## Amino acid ABC transporter, periplasmic amino acid-binding protein (PP_1071) in Pseudomonas putida [Q88NY2]

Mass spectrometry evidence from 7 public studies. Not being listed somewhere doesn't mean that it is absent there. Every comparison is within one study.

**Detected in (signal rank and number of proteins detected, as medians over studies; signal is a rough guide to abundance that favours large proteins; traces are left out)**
cultured cells | rank 190 of 1800 (7 studies, 82 to 250)

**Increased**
fleQ deletion vs parent strain [engineered Pseudomonas putida KT2440 strain 2162 cells]: 1.5× (n=4)
gacA deletion vs parent strain [engineered Pseudomonas putida KT2440 strain 2162 cells]: 2.6× (n=4)

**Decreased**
glucose with acetate vs glucose alone [Pseudomonas putida KT2440 wild-type strain cultures]: 3.2× (n=3)
48 h vs 8 h in deepwell plates [Pseudomonas putida KT2440 engineered strain 2595]: 4.7× (n=3)
acetate-evolved clone vs parental strain, both grown in 100 mM acetate [genome-reduced Pseudomonas putida KT2440 SEM1.4 cells grown on acetate minimal medium]: 3.7× (n=4)